## Man2b2, Epididymis-specific alpha-mannosidase, Mus musculus

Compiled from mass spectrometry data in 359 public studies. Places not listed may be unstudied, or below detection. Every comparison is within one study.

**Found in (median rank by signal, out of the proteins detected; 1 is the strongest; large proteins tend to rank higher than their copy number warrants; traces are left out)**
* sperm  rank 96 of 4200 (3 studies, 69 to 160)
* podocytes  rank 260 of 7400 (1 study)
* midbrain  rank 400 of 5100 (1 study)
* reprogrammed hepatocytes  rank 440 of 3800 (1 study)
* urine  rank 180 of 610 (4 studies, 80 to 400)
* cerebrospinal fluid  rank 390 of 1800 (5 studies, 360 to 450)
* mast cells  rank 740 of 6600 (1 study)
* dorsal root ganglion macrophages  rank 450 of 1900 (1 study)
* bone marrow-derived dendritic cells (Mus musculus with Murine coronavirus)  rank 530 of 2600 (1 study)
* splenic red pulp macrophages  rank 1000 of 6400 (1 study)
* macrophages  rank 1100 of 5500 (2 studies)
* intestinal crypts  rank 920 of 4100 (1 study)
* MIN6 cells  rank 1100 of 5600 (2 studies, 700 to 1500)
* preosteoclasts  rank 1100 of 5600 (1 study)
* cultured microglia  rank 1300 of 7000 (1 study)
* AML cells  rank 1200 of 5600 (1 study)
* peritoneal mast cells  rank 1100 of 4700 (1 study)
* aorta  rank 1100 of 4800 (1 study)
* intestine  rank 1400 of 7600 (3 studies, 1400 to 3800)
* Hoxb8-derived macrophages  rank 1200 of 5100 (2 studies, 820 to 1500)
* bone marrow-derived macrophages  rank 970 of 3600 (13 studies, middle half 820 to 1100)
* pancreatic islets  rank 1400 of 7200 (4 studies, 950 to 2000)
* blood plasma  rank 510 of 960 (6 studies, 250 to 1500)
* liver endothelial cells  rank 1100 of 4100 (1 study)
* fibroblasts  rank 1500 of 7900 (1 study)
* Hoxb8-derived neutrophils  rank 1000 of 3900 (1 study)
* blood basophils  rank 1000 of 3700 (1 study)
* calvarial osteoblasts  rank 1200 of 4800 (1 study)
* 3T3-L1 adipocytes  rank 940 of 3000 (1 study)
* astrocytes  rank 1500 of 6800 (2 studies, 410 to 2500)
* spinal cord stem cell cultures  rank 1300 of 4900 (1 study)
* pericytes  rank 1300 of 5000 (1 study)
* liver sinusoidal endothelial cells  rank 1500 of 6500 (1 study)
* bone marrow-derived macrophages (Mus musculus with Mycobacterium avium)  rank 860 of 2100 (1 study)
* testis  rank 1400 of 5200 (9 studies, middle half 1200 to 1500)
* monocytic MDSCs  rank 850 of 1900 (1 study)
* forearm bone  rank 1700 of 6400 (1 study)
* femur  rank 1700 of 6200 (1 study)
* cytotoxic T cells  rank 1700 of 6600 (5 studies, 1600 to 2200)
* pelvis  rank 1700 of 6100 (1 study)
* skin fibroblasts  rank 1600 of 5400 (1 study)
* bone marrow  rank 1700 of 6200 (3 studies, 1200 to 1800)
* hepatocytes  rank 1800 of 6600 (3 studies, 1500 to 3800)
* alveolar macrophages  rank 1400 of 4000 (1 study)
* γδT17 cells  rank 1800 of 6100 (1 study)
* natural killer cells  rank 1600 of 4600 (2 studies, 1400 to 1700)
* BV-2 cells  rank 1800 of 6000 (3 studies, 1600 to 3100)
* renal proximal tubule cells  rank 1100 of 2000 (1 study)
* bone marrow-derived dendritic cells  rank 1300 of 2900 (2 studies, 550 to 2000)
* round spermatids  rank 1900 of 6100 (2 studies, 1600 to 2200)
* cortico-hippocampal neurons  rank 1500 of 3800 (1 study)
* GT1-7 cells  rank 1500 of 3700 (1 study)
* muscle stem cells  rank 2000 of 6900 (1 study)
* lung neutrophils  rank 1600 of 4200 (1 study)
* RAW264.7 cells  rank 1800 of 5100 (4 studies, 410 to 2200)
* cortical cultures (Mus musculus with Human alphaherpesvirus 1)  rank 1600 of 4100 (1 study)
* peritoneal macrophages  rank 2100 of 6800 (1 study)
* bronchoalveolar lavage fluid  rank 1100 of 1900 (2 studies, 690 to 1500)
* small intestine epithelium  rank 1600 of 4200 (2 studies, 1300 to 2000)
* Hoxb8 progenitor cells  rank 1700 of 4800 (1 study)
* embryonic fibroblasts  rank 2000 of 6400 (17 studies, middle half 1400 to 2800)
* J774A.1 cells  rank 2000 of 5900 (1 study)
* Y1 cells  rank 1500 of 3400 (1 study)
* bone marrow inflammatory monocytes  rank 2100 of 6700 (1 study)
* adipose tissue  rank 2100 of 6500 (1 study)
* lineage-negative bone marrow cells  rank 1700 of 4000 (1 study)
* bone marrow neutrophils  rank 1700 of 4100 (2 studies, 1600 to 1800)
* glomerulus  rank 2300 of 7400 (2 studies)
* B16 cells  rank 2000 of 5600 (1 study)
* calvaria  rank 1800 of 4600 (1 study)
* primary hepatocytes  rank 1900 of 4900 (2 studies, 1600 to 2200)
* blood myeloid cells  rank 2100 of 6000 (1 study)
* T cells  rank 2400 of 7400 (1 study)
* synovial fluid cells  rank 1500 of 3100 (1 study)
* cortical cultures  rank 1800 of 4200 (1 study)
* spleen  rank 2400 of 7500 (9 studies, middle half 2400 to 2600)
* bEnd.3 cells  rank 2100 of 5300 (2 studies, 1800 to 2300)
* nucleus pulposus  rank 1800 of 4300 (1 study)
* kidney glomerulus  rank 2700 of 8800 (1 study)
* jejunum  rank 2100 of 5400 (3 studies, 1300 to 3700)
* IMG microglial cells  rank 2500 of 7700 (2 studies, 1900 to 3200)
* glomeruli  rank 2900 of 9700 (1 study)
* NIH-3T3 cells  rank 2100 of 5300 (6 studies, 1200 to 3600)
* visceral adipose tissue  rank 2300 of 6300 (2 studies, 1300 to 3300)
* peritoneal exudate cells  rank 2000 of 4700 (1 study)
* immortalized bone marrow-derived macrophages  rank 2000 of 4400 (5 studies, 550 to 2700)
* lymph node fibroblastic reticular cells  rank 1500 of 2800 (1 study)
* AML12 cells  rank 2300 of 5800 (2 studies, 1500 to 3000)
* pancreatic cancer cells  rank 2500 of 7100 (1 study)
* cortex  rank 2500 of 6700 (1 study)
* saliva  rank 1400 of 2200 (1 study)
* hematopoietic progenitor cells  rank 2500 of 6600 (1 study)
* iKras PDAC cells  rank 2200 of 5100 (1 study)
* microglia  rank 2400 of 6000 (9 studies, middle half 1500 to 2700)
* leukemia stem cells  rank 2500 of 6100 (2 studies, 2100 to 2900)
* large intestine  rank 2800 of 7300 (1 study)
* BMA3.1A7 cells  rank 2500 of 5500 (1 study)
* liver  rank 2400 of 5300 (65 studies, middle half 2000 to 2900)
* lung  rank 2700 of 6600 (11 studies, middle half 2300 to 3800)
* subcutaneous adipose tissue  rank 2700 of 6200 (2 studies, 1800 to 3600)
* cancer-associated fibroblasts  rank 2600 of 5500 (1 study)
* Ba/F3 cells  rank 2500 of 5300 (2 studies, 1800 to 3300)
* Paneth cells (Mus musculus with Salmonella enterica)  rank 2300 of 4600 (1 study)
* pancreatic epithelial cells  rank 2600 of 5400 (1 study)
* LM3 cells  rank 2600 of 5800 (1 study)
* spinal cord macrophages  rank 3200 of 8400 (1 study)
* intestinal epithelial cells  rank 3000 of 7300 (1 study)
* mIMCD3 cells  rank 2600 of 5400 (1 study)
* epididymal white adipose tissue  rank 2700 of 5500 (4 studies, 1200 to 3100)
* gonadal adipose tissue  rank 2900 of 6400 (1 study)
* blood progenitor cells  rank 3300 of 8300 (1 study)
* primary myoblasts  rank 2700 of 5000 (2 studies, 1700 to 3600)
* Paneth cells  rank 2500 of 4600 (1 study)
* MH22a cells  rank 3000 of 6300 (1 study)
* subcutaneous white adipose tissue  rank 3000 of 6100 (3 studies, 2700 to 3000)
* gonadal white adipocytes  rank 3300 of 7600 (1 study)
* mammary xenograft tumor (Homo sapiens with Mus musculus)  rank 3400 of 8100 (1 study)
* ileum  rank 3000 of 6100 (1 study)
* osteoclasts  rank 2300 of 3400 (1 study)
* distal colon  rank 3000 of 6000 (1 study)
* liver-recruited macrophages  rank 2600 of 4600 (1 study)
* left atrium  rank 2900 of 5500 (1 study)
* C2C12 cells  rank 3100 of 6100 (2 studies, 2600 to 3600)
* T-cell blasts  rank 2600 of 4100 (1 study)
* right atrium  rank 3000 of 5500 (1 study)
* bone marrow monocytes  rank 2600 of 4200 (1 study)
* colon epithelial cells  rank 3500 of 7300 (2 studies, 3400 to 3600)
* Th2 cells  rank 3500 of 7200 (2 studies, 2100 to 4900)
* CD8+ T cells  rank 3400 of 6500 (10 studies, middle half 1900 to 3700)
* kidney  rank 3200 of 6000 (13 studies, middle half 3100 to 3700)
* small intestine  rank 3300 of 6000 (2 studies, 2500 to 4100)
* cortical astrocytes  rank 3500 of 6500 (1 study)
* CD4+ T cells  rank 3600 of 6600 (6 studies, 2700 to 4200)
* spermatocytes  rank 3700 of 7000 (1 study)
* ovary  rank 3700 of 6900 (2 studies, 2700 to 4800)
* colon  rank 3900 of 7500 (5 studies, 2300 to 5400)
* B16-F10 cells  rank 3900 of 7400 (1 study)
* lung tumor  rank 3400 of 5500 (1 study)
* thymus  rank 4000 of 7900 (2 studies, 3300 to 4800)
* brown adipose tissue  rank 4000 of 7900 (1 study)
* proximal colon  rank 3500 of 5900 (1 study)
* B cells  rank 3800 of 7000 (2 studies, 3700 to 4000)
* hepatoma cells  rank 4300 of 8600 (1 study)
* right ventricle  rank 3400 of 5100 (1 study)
* embryonic stem cells  rank 4100 of 7500 (2 studies, 4100 to 4200)
* kidney tubules  rank 3700 of 6100 (2 studies, 3600 to 3900)
* thoracic aorta  rank 4300 of 7900 (1 study)
* stomach  rank 4200 of 7700 (3 studies, 3500 to 4300)
* pancreas  rank 4000 of 7000 (3 studies, 110 to 4800)
* sciatic nerve  rank 4100 of 7000 (3 studies, 3800 to 4300)
* activated splenocytes  rank 3500 of 5000 (1 study)
* cerebral cortex  rank 4100 of 6800 (1 study)
* brain endothelial cells  rank 4200 of 7200 (1 study)
* tenocytes  rank 4000 of 6200 (1 study)
* lung adenocarcinoma cells  rank 3800 of 5500 (1 study)
* cardiomyocytes  rank 3800 of 5500 (1 study)
* hypothalamus  rank 4000 of 6000 (1 study)
* lung fibroblasts  rank 4400 of 7100 (1 study)
* forebrain  rank 4600 of 7600 (1 study)
* dorsal root ganglion  rank 4700 of 7900 (3 studies, 3300 to 4800)
* colon epithelium (Mus musculus with Citrobacter rodentium)  rank 4200 of 6300 (1 study)
* spermatogonia  rank 4600 of 7300 (1 study)
* neuroblastoma tumor  rank 4900 of 8200 (2 studies, 3400 to 6300)
* MutuDC cells  rank 4400 of 6400 (1 study)
* cortical neurons  rank 4900 of 7700 (2 studies, 4000 to 5800)
* Hepa 1-6 cells  rank 5100 of 7800 (1 study)
* somites  rank 5100 of 7500 (1 study)
* brain  rank 5800 of 9400 (3 studies, 1900 to 6500)
* primary neurons  rank 6000 of 9200 (1 study)

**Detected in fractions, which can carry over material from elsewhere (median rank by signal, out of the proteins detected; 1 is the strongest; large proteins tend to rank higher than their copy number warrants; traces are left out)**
* brain endothelial cells, extracellular vesicles  rank 380 of 4900 (1 study)
* brain endothelial cells, culture medium  rank 240 of 2000 (1 study)
* cancer-associated fibroblasts, culture medium  rank 340 of 3400 (1 study)
* 9091 pancreatic cancer cells, culture medium  rank 320 of 2700 (1 study)
* 8661 pancreatic cancer cells, culture medium  rank 400 of 2600 (1 study)
* liver, nuclear extract  rank 790 of 6500 (1 study)
* reprogrammed hepatocytes, culture medium  rank 420 of 1700 (1 study)
* kidney, nuclear extract  rank 870 of 7200 (1 study)
* astrocytes, culture medium  rank 980 of 3400 (1 study)
* primary myoblasts, cytoplasm  rank 1000 of 3800 (1 study)
* mesothelial cells, membranes  rank 1300 of 6000 (1 study)
* bone marrow, membranes  rank 1600 of 8500 (1 study)
* small intestinal epithelial cells, cytosol  rank 1400 of 4900 (1 study)
* liver, cytoplasm  rank 1900 of 6600 (1 study)
* bone marrow, cytoplasm  rank 2100 of 8000 (1 study)
* lung, nuclear extract  rank 2100 of 7400 (1 study)

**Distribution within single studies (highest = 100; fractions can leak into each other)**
* right atrium 100, left atrium 97, right ventricle 56, left ventricle 34
* liver 100, kidney 38, brain 27
* lung 100, spleen 13, thymus 4
* cultured microglia 100, BV-2 cells 19, microglia 6
* bone marrow 100, liver 99, spleen 70, subcutaneous white adipose tissue 66, down to brain 23
* fractions of 4T1 cells: motile vesicles 100, 2800 g pellet 28, blebbisomes 26, large extracellular vesicles 10, down to small extracellular vesicles 7

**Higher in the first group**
* obese vs lean mice, ultracentrifugation-isolated AdEVs, in adipocyte-derived extracellular vesicles from epididymal white adipose tissue of male C57BL/6J mice, isolated by ultracentrifugation: 2.6x (n=4)
* anti-CD40 + IL-4 (40 h) vs naive, in B cells purified from lymph nodes of adult C57BL/6 mice: 1.5x (n=3)
* anti-IgM + IL-4 (40 h) vs naive, in B cells purified from lymph nodes of adult C57BL/6 mice: 1.6x (n=3)
* quizartinib (24 h) vs untreated, in mouse Ba/F3 cells expressing FLT3-ITD with the insertion in the juxtamembrane domain: 1.7x (n=4)
* quizartinib (24 h) vs untreated, in mouse Ba/F3 cells expressing FLT3-ITD with the insertion in the tyrosine kinase domain: 1.6x (n=4)
* 18 months vs 3 months of age, A30P transgenic, in cerebrospinal fluid of mice: 1.8x (n=6)
* CYLD-deficient vs wild-type, day 3 of reprogramming, in mouse embryonic fibroblasts and early iPSC colonies during reprogramming with Yamanaka factors: 2.4x (n=3)
* day 4 neutrophils vs day 0 progenitors, control cells, in neutrophils differentiated from mouse Hoxb8 cells for 4 days vs mouse Hoxb8 cell-derived progenitors, before differentiation: 2.4x (n=3)
* differentiated enterocyte-like state (Wnt inhibition with IWP-2) vs crypt-like state (Wnt stimulation with CHIR99021), in mini-gut organoids grown from mouse Lgr5+ intestinal stem cells in Matrigel: 1.9x (n=3)
* differentiated (Wnt inhibition, IWP-2) vs crypt-like (Wnt stimulation, CHIR99021), in mini-gut organoids grown in Matrigel from mouse Lgr5+ intestinal stem cells: 1.9x (n=3)
* tirapazamine-resistant subline (kept in 5 µM tirapazamine) vs parental line, in mouse MH22a hepatoma cells: 1.5x (n=3)
* beta-cell Vps41 knockout vs floxed control, in pancreatic islets of female mice: 2.1x (n=3)
* treated vs untreated, in proximal colon of mice: 1.5x (n=8)
* round spermatids vs late diplotene spermatocytes, in sorted male germ cells from mouse testis: 1.7x (n=3)
* zygotene vs leptotene spermatocytes, in sorted male germ cells from mouse testis: 1.8x (n=3)

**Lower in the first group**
* Eif4a1 knockout vs wild type, in splenic B cells from Cd23-cre mice activated for 24 h on CD40L-expressing feeder cells with IL-4: 2.1x (n=3)
* FOXO inhibitor vs none, both with L-carnitine under mTOR inhibitor for 5 days, in single pre-implantation mouse embryos: 3x (n=5)
* Compound 27 Elovl1 inhibitor (7 days) vs vehicle, in membrane fraction of bone marrow cells from INR leukemic mice co-cultured with bone marrow endothelial cells: 1.5x (n=3)
* CD3/CD28 stimulation for 48 h vs not stimulated, Foxk1 knockout, in CD8+ T cells from wild-type mice: 1.9x (n=4)
* wild-type C. rodentium-attached cells (6 dpi) vs uninfected, in EpCAM+ colonic epithelial cells sorted from distal colon of C57BL/6 mice: 1.7x (n=3)
* CRM12 C. rodentium-attached cells (6 dpi) vs uninfected, in EpCAM+ colonic epithelial cells sorted from distal colon of C57BL/6 mice: 1.3x (n=3)
* TCR restimulation (4 h) vs unstimulated, in cytotoxic CD8+ T cells (CTL) generated in culture from P14 TCR-transgenic mouse lymphocytes: 3.7x (n=3)
* LPS (24 h) vs untreated, in Kdm5b knockout cells, in immortalized adult-derived mouse microglial (IMG) cells: 1.7x (n=3)
* Kdm5b knockout pool vs wild type, both with 50 mM ethanol for 24 h, in immortalized adult-derived mouse microglial (IMG) cells: 1.6x (n=3)
* wild-type Citrobacter rodentium infection vs uninfected, in intestinal epithelial cells isolated from the colon of mice: 1.4x (n=2)
* 30% caloric restriction vs ad libitum feeding, both with vehicle, in kidney of adult male C57Bl6 mice: quantified only in ad libitum (n=5)
* 4 weeks vs 1 week of age, in kidney of C57BL/6J mice: 2x (n=10)
* ethanol vs untreated, in Bbs4 knockout cells, in mouse kidney medullary (KM) cells: quantified only in Bbs4 KO untreated (n=3)
* high-fat diet vs chow diet, both vehicle-treated, in liver tissue of adult male C57BL/6N mice on a high-fat diet vs liver tissue of adult male C57BL/6N mice on a chow diet: 2.2x (n=3)
* high-fat diet vs normal chow diet, in liver of adult male C57BL/6J mice: 2.7x (n=2)
* hepatocyte Tsc1 knockout vs wild type, in livers of adult female mice after 24 h fasting: 1.4x (n=4)
* advanced NASH (fibrotic) vs normal, in liver of mice: 2.2x (n=8)
* 450 mOsm/l medium vs 350 mOsm/l control, both at 37 °C, in quiescent primary lung fibroblasts from mice, grown to confluence in culture: 1.4x (n=2)
* low arginine vs normal arginine medium, both with DMSO, in mouse MBEC4 brain microvascular endothelial cells: 1.8x (n=3)
* low arginine vs normal arginine medium, both with GCN2iB, in mouse MBEC4 brain microvascular endothelial cells: 1.7x (n=3)
* Ndufs4 knockout vs non-targeting control, in allograft tumors of mouse melanoma cells grown in C57BL/6 mice: 1.4x (n=4)
* CpG vs mock, in MutuDC dendritic cell line from mouse: 1.7x (n=3)
* valinomycin vs vehicle, in mouse NIH-3T3 fibroblasts: 2.8x (n=3)
* BB94 vs DMSO, in conditioned medium of cultured pancreatic cancer cells derived from KPCP mouse tumors: 1.5x (n=3)
* siRNA knockdown vs negative control siRNA, in cultured NG2-positive pericytes from mouse skin: 1.5x (n=3)
* Tmem232 knockout vs wild type, in sperm from the cauda epididymis of 8-week-old male mice: 2.4x (n=3)
* Mov10l1 conditional knockout vs littermate control, in testes of adult mice: 2.9x (n=5)

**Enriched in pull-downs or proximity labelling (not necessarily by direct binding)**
* LysoTag lysosome IP vs mock IP, wild-type VPS35, in anti-HA pull-downs from immortalized mouse embryonic fibroblasts: 40x (n=6)
* LysoTag lysosome IP vs mock IP, VPS35 D620N, in anti-HA pull-downs from immortalized mouse embryonic fibroblasts: 62x (n=6)
* LysoTag lysosome IP vs mock IP, in anti-HA pull-downs from homozygous VPS35 D620N knock-in mouse embryonic fibroblasts: 20x (n=6)
* TMEM192-3xHA Lyso-IP vs TMEM192-2xFlag control IP, in lysosomal immunoprecipitates from doxycycline-inducible Cas9 mouse embryonic fibroblasts expressing TMEM192 tags: 4.5x (n=4)
* HRP-coated E. coli phagosome labeling vs unlabeled E. coli control, in phagosome lumen proximity-labeling pull-downs from immortalized mouse bone marrow-derived macrophages: quantified only in HRP E. coli (n=3)
* LysoTag (L+) lysosome IP vs control (L-) IP, in lysosome immunoprecipitates from liver of adult mice: 82x (n=3)
* TMEM192-3xHA anti-HA LysoIP vs untagged background, cells without human APOE, in anti-HA lysosome immunoprecipitates from mouse Neuro-2a neuroblastoma cells: 18x (n=3)
* TMEM192-3xHA anti-HA LysoIP vs untagged background, cells expressing human APOE3, in anti-HA lysosome immunoprecipitates from mouse Neuro-2a neuroblastoma cells: 13x (n=3)
* TMEM192-3xHA anti-HA LysoIP vs untagged background, cells expressing human APOE4, in anti-HA lysosome immunoprecipitates from mouse Neuro-2a neuroblastoma cells: 18x (n=3)

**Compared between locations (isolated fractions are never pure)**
* MoVes vs small EVs, in extracellular vesicles from mouse 4T1 breast cancer cells: 16x higher (n=3)
* MoVes vs large EVs, in extracellular vesicles from mouse 4T1 breast cancer cells: 8.6x higher (n=3)
* distal vs proximal colon epithelium, in Mus musculus: 2.4x higher (n=4)
* kidney vs liver, ZT10, in Mus musculus nuclear extract: 2.8x lower (n=3)
* left atrium vs left ventricle, in heart tissue of mice: 2.9x higher (n=3)
* liver vs brain, in Mus musculus: 3.8x higher (n=2)
* liver vs brain, in Mus musculus: 1.6x higher (n=2)
* lung vs liver, ZT7, in Mus musculus nuclear extract: quantified only in Liver ZT7 (n=3)
* sorted mast cells vs total peritoneal exudate cells, in Mus musculus: 2.5x higher (n=6)
* right atrium vs right ventricle, in heart tissue of mice: 1.8x higher (n=3)
* epithelial cell-enriched fraction vs whole jejunum tissue, in Mus musculus: 1.9x higher (n=9)
* exosomes vs parental cell lysate, in Mus musculus T-cell blasts: 4.1x higher (n=3)